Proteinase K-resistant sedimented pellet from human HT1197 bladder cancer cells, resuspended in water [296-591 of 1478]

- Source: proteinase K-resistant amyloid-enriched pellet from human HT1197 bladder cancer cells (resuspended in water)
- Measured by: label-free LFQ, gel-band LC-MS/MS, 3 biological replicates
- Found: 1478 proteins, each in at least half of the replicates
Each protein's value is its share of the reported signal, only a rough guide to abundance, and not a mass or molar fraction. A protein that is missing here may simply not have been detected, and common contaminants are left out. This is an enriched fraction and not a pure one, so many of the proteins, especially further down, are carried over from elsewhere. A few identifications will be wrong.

rank	gene_name	description	amount (%)	found_in	annotated_in
296	RNPEP	Aminopeptidase B	0.064	3/3	secreted
297	TTN	Titin	0.063	3/3	cytoplasm and nucleus
298	CDIPT	CDP-diacylglycerol--inositol 3-phosphatidyltransferase	0.063	3/3	endoplasmic reticulum and cell membrane
299	SEPTIN9	Septin-9	0.063	3/3	cytoplasm and cytoskeleton
300	CPNE3	Copine-3	0.063	3/3	nucleus and cytoplasm
301	GART	Trifunctional purine biosynthetic protein adenosine-3	0.062	3/3	
302	NARS1	Asparagine--tRNA ligase, cytoplasmic	0.062	3/3	cytoplasm
303	RPL22	Large ribosomal subunit protein eL22	0.062	3/3	cytoplasm
304	RPS17	Small ribosomal subunit protein eS17	0.062	3/3	cytoplasm and nucleus
305	TRIP13	Pachytene checkpoint protein 2 homolog	0.062	3/3	
306	MTHFD1	C-1-tetrahydrofolate synthase, cytoplasmic	0.061	3/3	cytoplasm
307	INF2	Inverted formin-2	0.061	3/3	cytoplasm and perinuclear region
308	EPRS1	Bifunctional glutamate/proline--tRNA ligase	0.061	3/3	cytoplasm and cytosol
309	RPS20	Small ribosomal subunit protein uS10	0.06	3/3	cytoplasm
310	MYH14	Myosin-14	0.06	3/3	
311	RFC5	Replication factor C subunit 5	0.06	3/3	nucleus
312	ACTR2	Actin-related protein 2	0.06	3/3	cytoplasm and cytoskeleton
313	SLC29A1	Equilibrative nucleoside transporter 1	0.06	3/3	basolateral cell membrane and apical cell membrane
314	RPS14	Small ribosomal subunit protein uS11	0.06	3/3	cytoplasm and nucleus
315	MYO1B	Unconventional myosin-Ib	0.059	3/3	
316	SLC44A2	Choline transporter-like protein 2	0.059	3/3	cell membrane and mitochondrion
317	QARS1	Glutamine--tRNA ligase	0.058	3/3	cytoplasm and cytosol
318	IPO4	Importin-4	0.058	3/3	cytoplasm and nucleus
319	APRT	Adenine phosphoribosyltransferase	0.058	3/3	cytoplasm
320	UPP1	Uridine phosphorylase 1	0.058	3/3	
321	BZW1	eIF5-mimic protein 2	0.058	3/3	
322	EGFR	Epidermal growth factor receptor	0.056	3/3	cell membrane and endoplasmic reticulum
323	COPG2	Coatomer subunit gamma-2	0.056	3/3	cytoplasm and cytosol
324	SNRNP200	U5 small nuclear ribonucleoprotein 200 kDa helicase	0.056	3/3	nucleus
325	DSTN	Destrin	0.056	3/3	
326	HSD3B1/HSD3B2	3 beta-hydroxysteroid dehydrogenase/Delta 5-->4-isomerase type 1	0.056	3/3	endoplasmic reticulum and mitochondrion
327	IDH1	Isocitrate dehydrogenase [NADP] cytoplasmic	0.056	3/3	cytoplasm and cytosol
328	OXSR1	Serine/threonine-protein kinase OSR1	0.055	3/3	cytoplasm
329	GNAI3	Guanine nucleotide-binding protein G(i) subunit alpha-3	0.054	3/3	cytoplasm and cell membrane
330	TMEM167A	Protein kish-A	0.054	3/3	Golgi
331	FLNA	Filamin-A	0.054	3/3	cytoplasm and cell cortex
332	NPTN	Neuroplastin	0.054	3/3	cell membrane and postsynaptic density
333	ATP5MK	ATP synthase F(0) complex subunit k, mitochondrial	0.054	3/3	mitochondrion
334	SLC27A4	Long-chain fatty acid transport protein 4	0.054	3/3	endoplasmic reticulum
335	EIF3C/EIF3CL	Eukaryotic translation initiation factor 3 subunit C	0.052	3/3	cytoplasm
336	TECR	Very-long-chain enoyl-CoA reductase	0.052	3/3	endoplasmic reticulum
337	SF3B1	Splicing factor 3B subunit 1	0.052	3/3	nucleus
338	CUL4A	Cullin-4A	0.052	3/3	
339	RPS5	Small ribosomal subunit protein uS7	0.051	3/3	cytoplasm and nucleus
340	DNM1L	Dynamin-1-like protein	0.051	3/3	cytoplasm and cytosol
341	ACOT7	Cytosolic acyl coenzyme A thioester hydrolase	0.051	3/3	cytoplasm and cytosol
342	SLC25A13	Electrogenic aspartate/glutamate antiporter SLC25A13, mitochondrial	0.051	3/3	mitochondrion
343	ARF6	ADP-ribosylation factor 6	0.051	3/3	cytoplasm and cytosol
344	CNOT1	CCR4-NOT transcription complex subunit 1	0.051	3/3	cytoplasm and p-body
345	TUBB3	Tubulin beta-3 chain	0.051	3/3	cytoplasm and cytoskeleton
346	ESYT2	Extended synaptotagmin-2	0.051	3/3	cell membrane and endoplasmic reticulum
347	PTGES3	Prostaglandin E synthase 3	0.051	3/3	cytoplasm
348	PSMC6	26S proteasome regulatory subunit 10B	0.051	3/3	cytoplasm and nucleus
349	COMT	Catechol O-methyltransferase	0.05	3/3	cytoplasm and cell membrane
350	TRIM28	Transcription intermediary factor 1-beta	0.05	3/3	nucleus
351	CSNK2B	Casein kinase II subunit beta	0.05	3/3	nucleus
352	RPL23	Large ribosomal subunit protein uL14	0.05	3/3	cytoplasm
353	LARS1	Leucine--tRNA ligase, cytoplasmic	0.05	3/3	cytoplasm
354	SPCS3	Signal peptidase complex subunit 3	0.049	3/3	endoplasmic reticulum
355	MMP14	Matrix metalloproteinase-14	0.049	3/3	cell membrane and melanosome
356	NUP155	Nuclear pore complex protein Nup155	0.049	3/3	nucleus and nuclear pore complex
357	MYO1E	Unconventional myosin-Ie	0.049	3/3	cytoplasm and cytoskeleton
358	G6PD	Glucose-6-phosphate 1-dehydrogenase	0.049	3/3	cytoplasm and cytosol
359	PHB1	Prohibitin 1	0.049	3/3	mitochondrion and nucleus
360	KDELR2	ER lumen protein-retaining receptor 2	0.049	3/3	endoplasmic reticulum and Golgi
361	CYB5R1	NADH-cytochrome b5 reductase 1	0.049	3/3	membrane
362	DGKZ	Diacylglycerol kinase zeta	0.049	2/3	nucleus and cytoplasm
363	MED23	Mediator of RNA polymerase II transcription subunit 23	0.048	3/3	nucleus
364	PSMC2	26S proteasome regulatory subunit 7	0.048	3/3	cytoplasm
365	LMF2	Lipase maturation factor 2	0.047	3/3	endoplasmic reticulum
366	RER1	Protein RER1	0.047	3/3	Golgi
367	OAS3	2'-5'-oligoadenylate synthase 3	0.047	3/3	cytoplasm and nucleus
368	OTUB1	Ubiquitin thioesterase OTUB1	0.047	3/3	cytoplasm
369	DOCK9	Dedicator of cytokinesis protein 9	0.047	3/3	endomembrane system
370	AP1G2	AP-1 complex subunit gamma-like 2	0.046	3/3	Golgi and cytoplasmic vesicle membrane
371	RPN2	Dolichyl-diphosphooligosaccharide--protein glycosyltransferase subunit 2	0.046	3/3	endoplasmic reticulum
372	SPTLC1	Serine palmitoyltransferase 1	0.046	3/3	endoplasmic reticulum
373	DPP3	Dipeptidyl peptidase 3	0.046	3/3	cytoplasm and cytosol
374	PCYOX1	Prenylcysteine oxidase 1	0.046	3/3	lysosome
375	DPM1	Dolichol-phosphate mannosyltransferase subunit 1	0.046	3/3	endoplasmic reticulum
376	SNX2	Sorting nexin-2	0.045	3/3	early endosome membrane and cell projection
377	SSR4	Translocon-associated protein subunit delta	0.045	3/3	endoplasmic reticulum
378	CDK1	Cyclin-dependent kinase 1	0.045	3/3	nucleus and cytoplasm
379	SLC7A5	Large neutral amino acids transporter small subunit 1	0.045	3/3	apical cell membrane and cell membrane
380	CYB5R3	NADH-cytochrome b5 reductase 3	0.044	3/3	endoplasmic reticulum and mitochondrion
381	HMGCS1	Hydroxymethylglutaryl-CoA synthase, cytoplasmic	0.044	3/3	cytoplasm
382	TNPO3	Transportin-3	0.044	3/3	nucleus and cytoplasm
383	PTPN1	Tyrosine-protein phosphatase non-receptor type 1	0.044	3/3	endoplasmic reticulum
384	NSF	Vesicle-fusing ATPase	0.043	3/3	cytoplasm
385	LPCAT1	Lysophosphatidylcholine acyltransferase 1	0.043	3/3	endoplasmic reticulum and Golgi
386	GAPVD1	GTPase-activating protein and VPS9 domain-containing protein 1	0.043	3/3	membrane and endosome
387	CAD	Multifunctional protein CAD	0.043	3/3	cytoplasm and nucleus
388	ATP2B1	Plasma membrane calcium-transporting ATPase 1	0.042	3/3	cell membrane and basolateral cell membrane
389	RTN4	Reticulon-4	0.042	3/3	endoplasmic reticulum and cell membrane
390	SRP72	Signal recognition particle subunit SRP72	0.042	3/3	cytoplasm and endoplasmic reticulum
391	LPCAT3	Lysophospholipid acyltransferase 5	0.042	3/3	endoplasmic reticulum
392	CDH1	Cadherin-1	0.042	3/3	cell junction and adherens junction
393	CCT6A	T-complex protein 1 subunit zeta	0.042	3/3	cytoplasm
394	MCM7	DNA replication licensing factor MCM7	0.041	3/3	nucleus and chromosome
395	CKAP5	Cytoskeleton-associated protein 5	0.041	3/3	cytoplasm and cytoskeleton
396	FBXO22	F-box only protein 22	0.041	3/3	cytoplasm and nucleus
397	PGM2	Phosphopentomutase	0.041	3/3	cytoplasm and cytosol
398	ATP5PO	ATP synthase peripheral stalk subunit OSCP, mitochondrial	0.041	3/3	mitochondrion
399	ACADVL	Very long-chain specific acyl-CoA dehydrogenase, mitochondrial	0.041	3/3	mitochondrion
400	MYO1D	Unconventional myosin-Id	0.041	3/3	cytoplasm and perikaryon
401	AARS1	Alanine--tRNA ligase, cytoplasmic	0.04	3/3	cytoplasm and nucleus
402	ALG2	Alpha-1,3/1,6-mannosyltransferase ALG2	0.04	3/3	endoplasmic reticulum
403	SLC25A1	Tricarboxylate transport protein, mitochondrial	0.04	3/3	mitochondrion
404	YWHAQ	14-3-3 protein theta	0.04	3/3	cytoplasm
405	GNA11/GNA14	Guanine nucleotide-binding protein subunit alpha-11	0.04	3/3	cell membrane and cytoplasm
406	YWHAE	14-3-3 protein epsilon	0.04	3/3	nucleus and cytoplasm
407	NCAPG	Condensin complex subunit 3	0.039	3/3	nucleus and cytoplasm
408	IPO11	Importin-11	0.039	3/3	cytoplasm and nucleus
409	ATXN10	Ataxin-10	0.039	3/3	cytoplasm and perinuclear region
410	HNRNPC/HNRNPCL4/HNRNPCL1/…	Heterogeneous nuclear ribonucleoproteins C1/C2	0.039	3/3	nucleus
411	RPL37A/RPL37AP8	Large ribosomal subunit protein eL43	0.039	3/3	cytoplasm
412	NDUFA4	Cytochrome c oxidase subunit NDUFA4	0.039	3/3	mitochondrion
413	WFS1	Wolframin	0.039	3/3	endoplasmic reticulum and cytoplasmic vesicle
414	CCT2	T-complex protein 1 subunit beta	0.039	3/3	cytoplasm
415	TRAM1	Translocating chain-associated membrane protein 1	0.039	3/3	endoplasmic reticulum
416	CAV2	Caveolin-2	0.039	3/3	nucleus and cytoplasm
417	FARSB	Phenylalanine--tRNA ligase beta subunit	0.038	3/3	cytoplasm
418	EIF3F	Eukaryotic translation initiation factor 3 subunit F	0.038	3/3	cytoplasm
419	ATP5MF	ATP synthase F(0) complex subunit f, mitochondrial	0.038	3/3	mitochondrion
420	AP1S1	AP-1 complex subunit sigma-1A	0.038	3/3	Golgi and cytoplasmic vesicle membrane
421	FDPS	Farnesyl pyrophosphate synthase	0.038	3/3	cytoplasm
422	SLC38A2	Sodium-coupled neutral amino acid symporter 2	0.038	3/3	cell membrane
423	NONO	Non-POU domain-containing octamer-binding protein	0.038	3/3	nucleus and nucleolus
424	UGP2	UTP--glucose-1-phosphate uridylyltransferase	0.038	3/3	cytoplasm
425	NACA/NACA4P	Nascent polypeptide-associated complex subunit alpha, muscle-specific form	0.038	3/3	cytoplasm and nucleus
426	LETM1	Mitochondrial proton/calcium exchanger protein	0.037	3/3	mitochondrion
427	SRSF6/SRSF5/SRSF4	Serine/arginine-rich splicing factor 6	0.037	2/3	nucleus
428	TM9SF3	Transmembrane 9 superfamily member 3	0.037	3/3	membrane
429	VAV2	Guanine nucleotide exchange factor VAV2	0.037	3/3	
430	TUBB6	Tubulin beta-6 chain	0.037	3/3	cytoplasm and cytoskeleton
431	MYO9B	Unconventional myosin-IXb	0.037	3/3	cytoplasm and cell cortex
432	GOLT1B	Vesicle transport protein GOT1B	0.037	3/3	Golgi
433	PTGR1	Prostaglandin reductase 1	0.036	3/3	cytoplasm
434	ACACA	Acetyl-CoA carboxylase 1	0.036	3/3	cytoplasm and cytosol
435	ACTR1A	Alpha-centractin	0.036	3/3	cytoplasm and cytoskeleton
436	GSTP1	Glutathione S-transferase P	0.036	3/3	cytoplasm and mitochondrion
437	SAR1A	Small COPII coat GTPase SAR1A	0.035	3/3	endoplasmic reticulum and Golgi
438	EIF2B5	Translation initiation factor eIF2B subunit epsilon	0.035	3/3	cytoplasm and cytosol
439	ANXA5	Annexin A5	0.035	3/3	
440	ABCF1	ATP-binding cassette sub-family F member 1	0.035	3/3	cytoplasm and nucleus
441	PIP4K2C	Phosphatidylinositol 5-phosphate 4-kinase type-2 gamma	0.035	3/3	endoplasmic reticulum and cytoplasm
442	CHP1	Calcineurin B homologous protein 1	0.035	3/3	nucleus and cytoplasm
443	EXOC4	Exocyst complex component 4	0.034	3/3	midbody and midbody ring
444	PGM3	Phosphoacetylglucosamine mutase	0.034	3/3	
445	EPB41L1	Band 4.1-like protein 1	0.034	3/3	cytoplasm and cytoskeleton
446	NCAPD2	Condensin complex subunit 1	0.034	3/3	nucleus and cytoplasm
447	MCM6	DNA replication licensing factor MCM6	0.034	3/3	nucleus and chromosome
448	ATP5ME	ATP synthase F(0) complex subunit e, mitochondrial	0.034	3/3	mitochondrion
449	ABHD12	Lysophosphatidylserine lipase ABHD12	0.034	3/3	endoplasmic reticulum
450	DNAJC13	DnaJ homolog subfamily C member 13	0.034	3/3	early endosome and early endosome membrane
451	PSMC4	26S proteasome regulatory subunit 6B	0.034	3/3	cytoplasm and nucleus
452	PSMB2	Proteasome subunit beta type-2	0.034	3/3	cytoplasm and nucleus
453	SNX6	Sorting nexin-6	0.034	3/3	early endosome and early endosome membrane
454	ATP6V1H	V-type proton ATPase subunit H	0.034	3/3	cytoplasmic vesicle and clathrin-coated vesicle membrane
455	KPNA6/KPNA5	Importin subunit alpha-7	0.033	3/3	
456	PRPF8	Pre-mRNA-processing-splicing factor 8	0.033	3/3	nucleus
457	TARS1	Threonine--tRNA ligase 1, cytoplasmic	0.033	3/3	cytoplasm
458	EPB41L3	Band 4.1-like protein 3	0.033	3/3	cytoplasm and cytoskeleton
459	TRMT6	tRNA (adenine(58)-N(1))-methyltransferase non-catalytic subunit TRM6	0.033	3/3	nucleus
460	HYOU1	Hypoxia up-regulated protein 1	0.032	3/3	endoplasmic reticulum
461	USO1	General vesicular transport factor p115	0.032	3/3	cytoplasm and cytosol
462	CCAR1	Cell division cycle and apoptosis regulator protein 1	0.032	3/3	cytoplasm and perinuclear region
463	MSH6	DNA mismatch repair protein Msh6	0.032	3/3	nucleus and chromosome
464	PSMA6	Proteasome subunit alpha type-6	0.032	3/3	cytoplasm and nucleus
465	SEMG2	Semenogelin-2	0.032	3/3	secreted
466	NCKAP1	Nck-associated protein 1	0.032	3/3	cell membrane and cell projection
467	RAB25	Ras-related protein Rab-25	0.032	3/3	cell membrane and cytoplasmic vesicle
468	TPP2	Tripeptidyl-peptidase 2	0.032	3/3	cytoplasm and nucleus
469	SLC30A7	Zinc transporter 7	0.031	3/3	Golgi and cytoplasmic vesicle
470	ERG28	Ergosterol biosynthetic protein 28 homolog	0.031	3/3	endoplasmic reticulum
471	SSBP1	Single-stranded DNA-binding protein, mitochondrial	0.031	3/3	mitochondrion
472	OSTC	Oligosaccharyltransferase complex subunit OSTC	0.031	3/3	endoplasmic reticulum and membrane
473	ESYT1	Extended synaptotagmin-1	0.031	3/3	endoplasmic reticulum and cell membrane
474	HSP90AB2P	Putative heat shock protein HSP 90-beta 2	0.031	3/3	cytoplasm
475	SLC27A6	Long-chain fatty acid transport protein 6	0.03	3/3	cell membrane and sarcolemma
476	YARS1	Tyrosine--tRNA ligase, cytoplasmic	0.03	3/3	cytoplasm and nucleus
477	DDB1	DNA damage-binding protein 1	0.03	3/3	cytoplasm and nucleus
478	SGPP1	Sphingosine-1-phosphate phosphatase 1	0.03	3/3	endoplasmic reticulum and cell membrane
479	RIC8A	Chaperone Ric-8A	0.029	3/3	cytoplasm and cell cortex
480	MYL6	Myosin light polypeptide 6	0.029	3/3	
481	TTC27	Tetratricopeptide repeat protein 27	0.029	3/3	
482	ABCG2	Broad substrate specificity ATP-binding cassette transporter ABCG2	0.029	3/3	cell membrane and apical cell membrane
483	TRAPPC3	Trafficking protein particle complex subunit 3	0.029	3/3	Golgi and endoplasmic reticulum
484	FASTKD5	FAST kinase domain-containing protein 5, mitochondrial	0.029	3/3	mitochondrion
485	IPO9	Importin-9	0.029	3/3	cytoplasm and nucleus
486	WASHC5	WASH complex subunit 5	0.029	3/3	cytoplasm and cytosol
487	ASNS	Asparagine synthetase [glutamine-hydrolyzing]	0.028	3/3	
488	PPP2R5C	Serine/threonine-protein phosphatase 2A 56 kDa regulatory subunit gamma isoform	0.028	3/3	nucleus and chromosome
489	SPTLC2	Serine palmitoyltransferase 2	0.028	3/3	endoplasmic reticulum
490	ARPC2	Actin-related protein 2/3 complex subunit 2	0.028	3/3	cytoplasm and cytoskeleton
491	SARS1	Serine--tRNA ligase, cytoplasmic	0.028	3/3	cytoplasm and nucleus
492	COPB2	Coatomer subunit beta'	0.028	3/3	cytoplasm and cytosol
493	GNAS	Guanine nucleotide-binding protein G(s) subunit alpha isoforms XLas	0.028	3/3	cell membrane and apical cell membrane
494	EIF2AK2	Interferon-induced, double-stranded RNA-activated protein kinase	0.028	3/3	cytoplasm and nucleus
495	GLS	Glutaminase kidney isoform, mitochondrial	0.028	3/3	mitochondrion and cytoplasm
496	ILVBL	2-hydroxyacyl-CoA lyase 2	0.028	3/3	endoplasmic reticulum
497	ELP1	Elongator complex protein 1	0.027	3/3	cytoplasm and nucleus
498	SNX9	Sorting nexin-9	0.027	3/3	cytoplasmic vesicle membrane and cell membrane
499	UFL1	E3 UFM1-protein ligase 1	0.027	3/3	endoplasmic reticulum and cytoplasm
500	GNB1	Guanine nucleotide-binding protein G(I)/G(S)/G(T) subunit beta-1	0.027	3/3	
501	GBF1	Golgi-specific brefeldin A-resistance guanine nucleotide exchange factor 1	0.027	3/3	Golgi and endoplasmic reticulum
502	ACOX1	Peroxisomal acyl-coenzyme A oxidase 1	0.027	3/3	peroxisome
503	RAP1B/RAP1A/RAP1BL	Ras-related protein Rap-1b	0.027	3/3	cell membrane and cytoplasm
504	SSR1	Translocon-associated protein subunit alpha	0.027	3/3	endoplasmic reticulum
505	WDR26	WD repeat-containing protein 26	0.027	3/3	cytoplasm and nucleus
506	SLC9A1	Sodium/hydrogen exchanger 1	0.027	3/3	cell membrane and basolateral cell membrane
507	PCBP1	Poly(rC)-binding protein 1	0.027	3/3	nucleus and cytoplasm
508	TOR1A	Torsin-1A	0.027	3/3	endoplasmic reticulum and nucleus
509	CPVL	Probable serine carboxypeptidase CPVL	0.026	3/3	
510	SGPL1	Sphingosine-1-phosphate lyase 1	0.026	3/3	endoplasmic reticulum
511	AP2A2	AP-2 complex subunit alpha-2	0.026	3/3	cell membrane and membrane
512	METTL1	tRNA (guanine-N(7)-)-methyltransferase	0.026	3/3	nucleus
513	PGPEP1	Pyroglutamyl-peptidase 1	0.026	3/3	cytoplasm
514	HTT	Huntingtin	0.026	3/3	cytoplasm and nucleus
515	SDHC	Succinate dehydrogenase cytochrome b560 subunit, mitochondrial	0.026	3/3	mitochondrion
516	EIF4G2	Eukaryotic translation initiation factor 4 gamma 2	0.026	3/3	
517	PRMT1	Protein arginine N-methyltransferase 1	0.026	3/3	nucleus and nucleoplasm
518	PPP2R1B	Serine/threonine-protein phosphatase 2A 65 kDa regulatory subunit A beta isoform	0.026	3/3	
519	SLCO2A1	Solute carrier organic anion transporter family member 2A1	0.026	3/3	cell membrane and basal cell membrane
520	ATL3	Atlastin-3	0.026	3/3	endoplasmic reticulum
521	VPS29	Vacuolar protein sorting-associated protein 29	0.026	3/3	cytoplasm and membrane
522	TBRG4	FAST kinase domain-containing protein 4	0.026	3/3	mitochondrion
523	FLII	Protein flightless-1 homolog	0.026	3/3	nucleus and cytoplasm
524	SEC63	Translocation protein SEC63 homolog	0.026	3/3	endoplasmic reticulum
525	EIF3M	Eukaryotic translation initiation factor 3 subunit M	0.025	3/3	cytoplasm
526	APEH	Acylamino-acid-releasing enzyme	0.025	3/3	cytoplasm
527	RPL36	Large ribosomal subunit protein eL36	0.025	3/3	cytoplasm and cytosol
528	CPOX	Oxygen-dependent coproporphyrinogen-III oxidase, mitochondrial	0.025	3/3	mitochondrion
529	CD63	CD63 antigen	0.025	3/3	cell membrane and lysosome
530	SIL1	Nucleotide exchange factor SIL1	0.025	3/3	endoplasmic reticulum
531	TSC1	Hamartin	0.025	3/3	lysosome and cytoplasm
532	CYRIA	CYFIP-related Rac1 interactor A	0.025	3/3	membrane
533	COASY	Bifunctional coenzyme A synthase	0.025	3/3	cytoplasm and mitochondrion
534	TUSC3	Dolichyl-diphosphooligosaccharide--protein glycosyltransferase subunit TUSC3	0.025	3/3	endoplasmic reticulum
535	PSMC1	26S proteasome regulatory subunit 4	0.025	3/3	cytoplasm and nucleus
536	RUVBL2	RuvB-like 2	0.025	3/3	nucleus and nucleoplasm
537	ARPC3	Actin-related protein 2/3 complex subunit 3	0.025	3/3	cytoplasm and cytoskeleton
538	CAPZA2	F-actin-capping protein subunit alpha-2	0.024	3/3	
539	TTLL12	Tubulin--tyrosine ligase-like protein 12	0.024	3/3	cytoplasm and midbody
540	VPS33B	Vacuolar protein sorting-associated protein 33B	0.024	3/3	late endosome membrane and lysosome
541	MAPK1	Mitogen-activated protein kinase 1	0.024	3/3	cytoplasm and cytoskeleton
542	LTN1	E3 ubiquitin-protein ligase listerin	0.024	3/3	cytoplasm and cytosol
543	CTBP2	C-terminal-binding protein 2	0.024	3/3	nucleus and synapse
544	SEPTIN7/SEPTIN14	Septin-7	0.024	3/3	cytoplasm and chromosome
545	CTNNB1	Catenin beta-1	0.024	3/3	cytoplasm and nucleus
546	XPO5	Exportin-5	0.024	3/3	nucleus and cytoplasm
547	SLC16A3	Monocarboxylate transporter 4	0.024	3/3	cell membrane and basolateral cell membrane
548	UQCRC2	Cytochrome b-c1 complex subunit 2, mitochondrial	0.024	3/3	mitochondrion
549	ELOVL1	Very long chain fatty acid elongase 1	0.023	3/3	endoplasmic reticulum
550	ERMP1	Endoplasmic reticulum metallopeptidase 1	0.023	3/3	endoplasmic reticulum
551	PSMD1	26S proteasome non-ATPase regulatory subunit 1	0.023	3/3	
552	PYCR1	Pyrroline-5-carboxylate reductase 1, mitochondrial	0.023	3/3	mitochondrion
553	AP1M2	AP-1 complex subunit mu-2	0.023	3/3	Golgi and cytoplasmic vesicle
554	HADHA	Trifunctional enzyme subunit alpha, mitochondrial	0.023	3/3	mitochondrion
555	QNG1	Queuosine 5'-phosphate N-glycosylase/hydrolase	0.023	3/3	
556	ATP6V1A	V-type proton ATPase catalytic subunit A	0.023	3/3	cytoplasm and cytosol
557	MTHFD1L	Monofunctional C1-tetrahydrofolate synthase, mitochondrial	0.023	3/3	mitochondrion
558	PSMB6	Proteasome subunit beta type-6	0.023	3/3	cytoplasm and nucleus
559	ERO1A	ERO1-like protein alpha	0.023	3/3	endoplasmic reticulum and Golgi
560	PRMT5	Protein arginine N-methyltransferase 5	0.023	3/3	cytoplasm and nucleus
561	CPNE1	Copine-1	0.023	3/3	nucleus and cytoplasm
562	ILF2	Interleukin enhancer-binding factor 2	0.023	3/3	nucleus and nucleolus
563	GPS1	COP9 signalosome complex subunit 1	0.023	3/3	cytoplasm and nucleus
564	SHMT1	Serine hydroxymethyltransferase, cytosolic	0.023	3/3	cytoplasm
565	SHPK	Sedoheptulokinase	0.023	3/3	cytoplasm
566	ANO6	Anoctamin-6	0.022	3/3	cell membrane
567	NARS2	Asparaginyl-tRNA synthetase	0.022	3/3	mitochondrion
568	MYO6	Unconventional myosin-VI	0.022	3/3	Golgi and nucleus
569	SMC2	Structural maintenance of chromosomes protein 2	0.022	3/3	nucleus and cytoplasm
570	EXOC2	Exocyst complex component 2	0.022	3/3	midbody and midbody ring
571	SRP68	Signal recognition particle subunit SRP68	0.022	3/3	cytoplasm and nucleus
572	MAN2A1	Alpha-mannosidase 2	0.022	3/3	Golgi
573	ALDH18A1	Delta-1-pyrroline-5-carboxylate synthase	0.022	3/3	mitochondrion
574	CAPZA1	F-actin-capping protein subunit alpha-1	0.022	3/3	cytoplasm and cytoskeleton
575	CTSD	Cathepsin D	0.022	3/3	lysosome and melanosome
576	HSPBP1	Hsp70-binding protein 1	0.022	3/3	
577	UGDH	UDP-glucose 6-dehydrogenase	0.022	3/3	
578	KNTC1	Kinetochore-associated protein 1	0.022	3/3	cytoplasm and nucleus
579	EXOC3	Exocyst complex component 3	0.022	3/3	cytoplasm and perinuclear region
580	SF3B3	Splicing factor 3B subunit 3	0.021	3/3	nucleus
581	FDXR	NADPH:adrenodoxin oxidoreductase, mitochondrial	0.021	3/3	mitochondrion
582	GNAQ	Guanine nucleotide-binding protein G(q) subunit alpha	0.021	3/3	cell membrane and Golgi
583	HEATR5A	HEAT repeat-containing protein 5A	0.021	3/3	
584	CEPT1	Choline/ethanolaminephosphotransferase 1	0.021	3/3	endoplasmic reticulum and nucleus
585	RPL36AL/RPL36A	Ribosomal protein eL42-like	0.021	3/3	cytoplasm
586	STXBP2	Syntaxin-binding protein 2	0.021	3/3	
587	ACSL1	Long-chain-fatty-acid--CoA ligase 1	0.021	3/3	mitochondrion and peroxisome
588	TMEM97	Sigma intracellular receptor 2	0.021	3/3	rough endoplasmic reticulum membrane and nucleus
589	MCM2	DNA replication licensing factor MCM2	0.021	3/3	nucleus and chromosome
590	HSD17B11	Estradiol 17-beta-dehydrogenase 11	0.021	3/3	endoplasmic reticulum and lipid droplet
591	TMEM14C	Transmembrane protein 14C	0.021	3/3	mitochondrion